Zea mays LOC100193663 (Malate dehydrogenase) [B4FFV3]

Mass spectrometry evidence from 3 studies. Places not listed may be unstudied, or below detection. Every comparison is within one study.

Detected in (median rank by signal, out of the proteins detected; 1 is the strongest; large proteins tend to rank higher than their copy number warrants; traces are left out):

embryo [no. 460 of 1700 (1 study)]
root [no. 1000 of 2200 (1 study)]

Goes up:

water stress vs well-watered [leaves of drought-sensitive popcorn inbred line L61 (Zea mays var. everta)]: 1.8× (n=3)

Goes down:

callus induced from immature embryo (one month) vs immature embryo [callus induced in culture from immature zygotic embryos of maize Tuxpeño VS-535 vs immature zygotic embryos of maize Tuxpeño VS-535]: 2.6× (n=3)